DG 37:4

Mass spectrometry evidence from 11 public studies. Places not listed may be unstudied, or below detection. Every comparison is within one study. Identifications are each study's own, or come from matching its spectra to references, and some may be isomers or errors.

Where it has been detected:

- skeletal muscle (Danio rerio) — 1 study
- blood plasma (Homo sapiens) — 1 study
- Huh7 cells (Homo sapiens) — 1 study
- Huh-7 Lok cells (Homo sapiens) — 1 study
- prostate (Homo sapiens) — 1 study
- frontal cortex (Homo sapiens) — 1 study
- retina (Mus musculus) — 1 study
- sciatic nerve (Mus musculus) — 1 study
- epididymal adipose tissue (Mus musculus) — 1 study
- inguinal adipose tissue (Mus musculus) — 1 study
- perigonadal adipose tissue (Mus musculus) — 1 study
- blood plasma (Rattus norvegicus) — 1 study
- supraspinatus muscle (Rattus norvegicus) — 1 study

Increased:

- db/db diabetic vs db/m control — sciatic nerve of mice — 1.8× (n=10)